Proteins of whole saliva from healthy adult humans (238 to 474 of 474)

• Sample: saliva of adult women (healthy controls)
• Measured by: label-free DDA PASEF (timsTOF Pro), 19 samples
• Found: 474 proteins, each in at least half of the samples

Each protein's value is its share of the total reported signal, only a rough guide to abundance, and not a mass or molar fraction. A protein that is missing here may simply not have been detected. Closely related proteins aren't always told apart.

238. KLK13 [Q9UKR3] [78 ppm, found in 18 of 19]
239. CRABP2 [P29373] [78 ppm]
240. RHOA/RHOC [P61586] [76 ppm, found in 18 of 19]
241. ATP5F1A [P25705] [76 ppm, found in 15 of 19]
242. CTSS [P25774] [76 ppm, found in 16 of 19]
243. DPP3 [Q9NY33] [75 ppm, found in 15 of 19]
244. IGKV4-1 [P06312] [75 ppm, found in 18 of 19]
245. PGM2 [Q96G03] [72 ppm, found in 16 of 19]
246. AKR1A1 [P14550] [71 ppm]
247. IGHV5-51 [A0A0C4DH38] [71 ppm, found in 17 of 19]
248. PRTN3 [P24158] [70 ppm, found in 14 of 19]
249. IGHV3-49 [A0A0A0MS15] [70 ppm]
250. YWHAB [P31946] [70 ppm, found in 16 of 19]
251. SERPINB10 [P48595] [70 ppm, found in 15 of 19]
252. CAPZB [P47756] [70 ppm, found in 17 of 19]
253. IGHV3-64D [A0A0J9YX35] [66 ppm, found in 17 of 19]
254. PLG [P00747] [66 ppm, found in 16 of 19]
255. CTSL [P07711] [65 ppm]
256. DSC1 [Q08554] [65 ppm, found in 17 of 19]
257. CALU [O43852] [63 ppm]
258. ANXA2/ANXA2P2 [P07355] [61 ppm]
259. OLFM4 [Q6UX06] [61 ppm, found in 16 of 19]
260. EEF2 [P13639] [61 ppm]
261. PRSS8 [Q16651] [60 ppm, found in 16 of 19]
262. SOD1 [P00441] [60 ppm, found in 16 of 19]
263. HBA1 [P69905] [58 ppm, found in 13 of 19]
264. ENDOU [P21128] [58 ppm, found in 17 of 19]
265. FURIN [P09958] [57 ppm]
266. APOD [P05090] [57 ppm, found in 16 of 19]
267. CPPED1 [Q9BRF8] [57 ppm]
268. GNAI2 [P04899] [57 ppm, found in 18 of 19]
269. G6PD [P11413] [57 ppm, found in 15 of 19]
270. KLK11 [Q9UBX7] [56 ppm, found in 18 of 19]
271. IGHV3-38 [A0A0C4DH36] [55 ppm, found in 15 of 19]
272. GSTO1 [P78417] [55 ppm, found in 15 of 19]
273. IGHV3-13 [P01766] [54 ppm, found in 18 of 19]
274. NPEPPS [P55786] [54 ppm, found in 14 of 19]
275. CAPN1 [P07384] [53 ppm, found in 14 of 19]
276. SUMO2/SUMO4/SUMO3 [P61956] [53 ppm, found in 18 of 19]
277. STOM [P27105] [52 ppm, found in 16 of 19]
278. CFH [P08603] [52 ppm, found in 14 of 19]
279. TXNDC17 [Q9BRA2] [52 ppm, found in 18 of 19]
280. IGKV1-17 [P01599] [51 ppm, found in 14 of 19]
281. COL6A1 [P12109] [50 ppm, found in 17 of 19]
282. RNASE2 [P10153] [50 ppm, found in 17 of 19]
283. UBE2N/UBE2NL [P61088] [50 ppm, found in 18 of 19]
284. DBI [P07108] [49 ppm, found in 18 of 19]
285. KLK10 [O43240] [49 ppm, found in 14 of 19]
286. GRB2 [P62993] [48 ppm, found in 16 of 19]
287. ARPC1B [O15143] [47 ppm, found in 16 of 19]
288. THBS1 [P07996] [47 ppm, found in 17 of 19]
289. CES1 [P23141] [47 ppm, found in 14 of 19]
290. AMBP [P02760] [47 ppm, found in 18 of 19]
291. SERPINB6 [P35237] [46 ppm, found in 15 of 19]
292. IGLV3-19 [P01714] [46 ppm, found in 12 of 19]
293. TAGLN2 [P37802] [45 ppm, found in 18 of 19]
294. IVL [P07476] [45 ppm, found in 15 of 19]
295. QSOX1 [O00391] [44 ppm, found in 18 of 19]
296. CLC [Q05315] [44 ppm, found in 18 of 19]
297. CPE [P16870] [44 ppm, found in 17 of 19]
298. NAGK [Q9UJ70] [43 ppm, found in 12 of 19]
299. CLIC1 [O00299] [43 ppm, found in 18 of 19]
300. MDH2 [P40926] [43 ppm, found in 17 of 19]
301. KRT4 [P19013] [43 ppm, found in 11 of 19]
302. GGCT [O75223] [42 ppm, found in 16 of 19]
303. IGHV4-28 [A0A0C4DH34] [42 ppm, found in 16 of 19]
304. LY6D [Q14210] [41 ppm, found in 17 of 19]
305. SERPINB4 [P48594] [41 ppm, found in 14 of 19]
306. IGHV1-2 [P23083] [40 ppm, found in 16 of 19]
307. IQGAP1 [P46940] [40 ppm, found in 12 of 19]
308. IGKV2D-29/IGKV2-29/IGKV2D-26 [A0A075B6S2] [39 ppm, found in 16 of 19]
309. YWHAG [P61981] [39 ppm, found in 18 of 19]
310. RNASE3 [P12724] [38 ppm, found in 17 of 19]
311. MYDGF [Q969H8] [38 ppm, found in 10 of 19]
312. PLTP [P55058] [38 ppm, found in 14 of 19]
313. GSS [P48637] [38 ppm, found in 14 of 19]
314. AFM [P43652] [37 ppm, found in 15 of 19]
315. PSMA6 [P60900] [37 ppm, found in 13 of 19]
316. ACTR2 [P61160] [37 ppm, found in 15 of 19]
317. HSPA4 [P34932] [37 ppm, found in 14 of 19]
318. ATP5F1B [P06576] [37 ppm, found in 14 of 19]
319. AHCY [P23526] [36 ppm, found in 14 of 19]
320. NME2/NME2P1 [P22392] [36 ppm, found in 13 of 19]
321. ITGB2 [P05107] [36 ppm, found in 15 of 19]
322. FAM3D [Q96BQ1] [35 ppm, found in 13 of 19]
323. RAB1C/RAB1B/RAB1A [Q92928] [35 ppm, found in 16 of 19]
324. IDH1 [O75874] [35 ppm, found in 13 of 19]
325. NUCB1 [Q02818] [34 ppm, found in 17 of 19]
326. CDC42 [P60953] [34 ppm, found in 14 of 19]
327. ITGAM [P11215] [34 ppm, found in 12 of 19]
328. CD14 [P08571] [34 ppm, found in 14 of 19]
329. BPI [P17213] [33 ppm, found in 13 of 19]
330. IGLV1-40 [P01703] [33 ppm, found in 13 of 19]
331. TPP1 [O14773] [32 ppm, found in 17 of 19]
332. HSP90AB1 [P08238] [32 ppm, found in 17 of 19]
333. PLIN3 [O60664] [32 ppm, found in 17 of 19]
334. FCGR3B [O75015] [32 ppm, found in 13 of 19]
335. CHIT1 [Q13231] [31 ppm, found in 12 of 19]
336. MYL12A/MYL12B [P19105] [31 ppm, found in 13 of 19]
337. CDA [P32320] [31 ppm, found in 17 of 19]
338. NAMPT [P43490] [31 ppm, found in 13 of 19]
339. CDSN [Q15517] [30 ppm, found in 14 of 19]
340. TCN1 [P20061] [30 ppm, found in 12 of 19]
341. GANAB [Q14697] [30 ppm, found in 16 of 19]
342. IGKV1-16 [P04430] [30 ppm, found in 14 of 19]
343. PRDX5 [P30044] [30 ppm, found in 15 of 19]
344. TUBA1C/TUBA8 [Q9BQE3] [30 ppm, found in 12 of 19]
345. KLK12 [Q9UKR0] [30 ppm, found in 13 of 19]
346. ACTA2/ACTG2 [P62736] [29 ppm, found in 14 of 19]
347. TPT1 [P13693] [29 ppm, found in 14 of 19]
348. SBSN [Q6UWP8] [29 ppm, found in 13 of 19]
349. ITIH4 [Q14624] [29 ppm, found in 16 of 19]
350. IL36RN [Q9UBH0] [29 ppm, found in 12 of 19]
351. IGHV3-43 [A0A0B4J1X8] [29 ppm, found in 16 of 19]
352. TUFM [P49411] [29 ppm, found in 14 of 19]
353. FAM3B [P58499] [28 ppm, found in 14 of 19]
354. HK3 [P52790] [28 ppm, found in 16 of 19]
355. PRDX4 [Q13162] [28 ppm]
356. RAB7A [P51149] [27 ppm, found in 17 of 19]
357. NHERF1 [O14745] [27 ppm]
358. ACTR3 [P61158] [27 ppm, found in 11 of 19]
359. SERPINF2 [P08697] [27 ppm, found in 14 of 19]
360. WFDC2 [Q14508] [27 ppm, found in 13 of 19]
361. MMP8 [P22894] [26 ppm, found in 11 of 19]
362. CANT1 [Q8WVQ1] [26 ppm, found in 17 of 19]
363. VTN [P04004] [26 ppm, found in 12 of 19]
364. NCCRP1 [Q6ZVX7] [26 ppm, found in 17 of 19]
365. IGHV2-70D [A0A0C4DH43] [25 ppm, found in 11 of 19]
366. EEF1G [P26641] [25 ppm, found in 13 of 19]
367. GLOD4 [Q9HC38] [25 ppm, found in 14 of 19]
368. ANXA5 [P08758] [25 ppm, found in 12 of 19]
369. ARPC5 [O15511] [25 ppm, found in 11 of 19]
370. IL36A [Q9UHA7] [24 ppm, found in 10 of 19]
371. FOLR1 [P15328] [24 ppm, found in 15 of 19]
372. IL36G [Q9NZH8] [24 ppm, found in 12 of 19]
373. ARPC4 [P59998] [24 ppm, found in 14 of 19]
374. IGHA2 [P01877] [24 ppm, found in 15 of 19]
375. RNPEP [Q9H4A4] [24 ppm, found in 14 of 19]
376. CHI3L1 [P36222] [22 ppm, found in 17 of 19]
377. SPINT1 [O43278] [22 ppm, found in 13 of 19]
378. ECM1 [Q16610] [21 ppm, found in 13 of 19]
379. LMNA [P02545] [21 ppm, found in 15 of 19]
380. HSPE1 [P61604] [21 ppm, found in 12 of 19]
381. PSMA5 [P28066] [21 ppm, found in 13 of 19]
382. ITIH2 [P19823] [21 ppm, found in 12 of 19]
383. CLCA4 [Q14CN2] [21 ppm, found in 12 of 19]
384. KRT6B [P04259] [21 ppm, found in 11 of 19]
385. ANXA6 [P08133] [20 ppm, found in 12 of 19]
386. GSR [P00390] [20 ppm, found in 10 of 19]
387. MNDA [P41218] [20 ppm, found in 12 of 19]
388. RAP1B/RAP1A [P61224] [20 ppm, found in 14 of 19]
389. KRT17 [Q04695] [20 ppm, found in 13 of 19]
390. PDCD6IP [Q8WUM4] [20 ppm, found in 13 of 19]
391. RAB39A [Q14964] [20 ppm, found in 12 of 19]
392. PSMA3 [P25788] [20 ppm, found in 15 of 19]
393. PGLYRP2 [Q96PD5] [20 ppm, found in 16 of 19]
394. LSP1 [P33241] [20 ppm, found in 12 of 19]
395. FCN1 [O00602] [20 ppm, found in 15 of 19]
396. PGLS [O95336] [19 ppm, found in 11 of 19]
397. MAN1A1 [P33908] [19 ppm, found in 11 of 19]
398. KRT86 [O43790] [19 ppm, found in 11 of 19]
399. SDCBP [O00560] [19 ppm, found in 15 of 19]
400. CAPNS1 [P04632] [19 ppm, found in 13 of 19]
401. EIF6 [P56537] [19 ppm, found in 12 of 19]
402. BLVRB [P30043] [18 ppm, found in 14 of 19]
403. HRG [P04196] [18 ppm, found in 12 of 19]
404. GM2A [P17900] [18 ppm, found in 14 of 19]
405. PSMA1 [P25786] [18 ppm, found in 11 of 19]
406. IGKV6-21 [A0A0C4DH24] [17 ppm, found in 12 of 19]
407. VASP [P50552] [17 ppm, found in 12 of 19]
408. AGT [P01019] [17 ppm, found in 14 of 19]
409. TFF3 [Q07654] [17 ppm, found in 10 of 19]
410. IGKV1-5 [P01602] [17 ppm, found in 12 of 19]
411. NQO2 [P16083] [17 ppm, found in 13 of 19]
412. RAN [P62826] [17 ppm, found in 11 of 19]
413. PRSS27 [Q9BQR3] [17 ppm, found in 11 of 19]
414. APCS [P02743] [16 ppm, found in 11 of 19]
415. DSC3 [Q14574] [16 ppm, found in 13 of 19]
416. HNRNPD [Q14103] [16 ppm, found in 13 of 19]
417. DSP [P15924] [16 ppm, found in 11 of 19]
418. IL18 [Q14116] [15 ppm, found in 11 of 19]
419. ERP29 [P30040] [15 ppm, found in 12 of 19]
420. IGLV4-69 [A0A075B6H9] [15 ppm, found in 11 of 19]
421. PNP [P00491] [15 ppm, found in 10 of 19]
422. ERAP1 [Q9NZ08] [14 ppm, found in 11 of 19]
423. TYMP [P19971] [14 ppm, found in 10 of 19]
424. MSLN [Q13421] [14 ppm, found in 11 of 19]
425. CYBB [P04839] [13 ppm, found in 12 of 19]
426. ANXA11 [P50995] [13 ppm, found in 10 of 19]
427. UBE2V1 [Q13404] [13 ppm, found in 12 of 19]
428. CARD9 [Q9H257] [13 ppm, found in 12 of 19]
429. GDI1 [P31150] [13 ppm, found in 11 of 19]
430. RNH1 [P13489] [13 ppm, found in 11 of 19]
431. SPINK7 [P58062] [13 ppm, found in 10 of 19]
432. SERPINB2 [P05120] [13 ppm, found in 13 of 19]
433. KLK8 [O60259] [12 ppm, found in 11 of 19]
434. ALYREF [Q86V81] [12 ppm, found in 13 of 19]
435. SH3BGRL2 [Q9UJC5] [12 ppm, found in 14 of 19]
436. CA2 [P00918] [12 ppm, found in 13 of 19]
437. MSRA [Q9UJ68] [11 ppm, found in 12 of 19]
438. ATP1A2 [P50993] [11 ppm, found in 11 of 19]
439. VCP [P55072] [11 ppm, found in 12 of 19]
440. MUC7 [Q8TAX7] [11 ppm, found in 10 of 19]
441. CTSC [P53634] [11 ppm, found in 13 of 19]
442. GMFG [O60234] [11 ppm, found in 12 of 19]
443. VSIG10L [Q86VR7] [11 ppm, found in 11 of 19]
444. GLUL [P15104] [11 ppm, found in 11 of 19]
445. PYCARD [Q9ULZ3] [11 ppm, found in 12 of 19]
446. GNB1 [P62873] [11 ppm, found in 11 of 19]
447. TWF2 [Q6IBS0] [10 ppm, found in 12 of 19]
448. IGHD [P0DOX3] [10 ppm, found in 10 of 19]
449. GOT2 [P00505] [10 ppm, found in 12 of 19]
450. PSMB1 [P20618] [10 ppm, found in 11 of 19]
451. PDXK [O00764] [10 ppm, found in 12 of 19]
452. APEH [P13798] [9.5 ppm, found in 10 of 19]
453. SERPINF1 [P36955] [9.5 ppm, found in 14 of 19]
454. YWHAQ [P27348] [9.3 ppm, found in 12 of 19]
455. ARPC3 [O15145] [9.2 ppm, found in 11 of 19]
456. CYCS [P99999] [8.9 ppm, found in 12 of 19]
457. CD177 [Q8N6Q3] [8.4 ppm, found in 11 of 19]
458. CAPZA2 [P47755] [8.3 ppm, found in 10 of 19]
459. TSN [Q15631] [7.9 ppm, found in 10 of 19]
460. PRCP [P42785] [7.8 ppm, found in 11 of 19]
461. CD55 [P08174] [7.7 ppm, found in 10 of 19]
462. SOD2 [P04179] [7.7 ppm, found in 10 of 19]
463. SOD3 [P08294] [7.6 ppm, found in 12 of 19]
464. DSTN [P60981] [7.5 ppm, found in 11 of 19]
465. IGLL1 [P15814] [7.4 ppm, found in 10 of 19]
466. ADK [P55263] [7.2 ppm, found in 11 of 19]
467. LMNB1 [P20700] [6.5 ppm, found in 10 of 19]
468. LGALS1 [P09382] [6.5 ppm, found in 10 of 19]
469. CD9 [P21926] [6.3 ppm, found in 10 of 19]
470. IMPA1 [P29218] [6.2 ppm, found in 10 of 19]
471. DAG1 [Q14118] [6.1 ppm, found in 11 of 19]
472. RPSA [P08865] [5.8 ppm, found in 10 of 19]
473. ACP3 [P15309] [5.4 ppm, found in 11 of 19]
474. PSMB5 [P28074] [5 ppm, found in 10 of 19]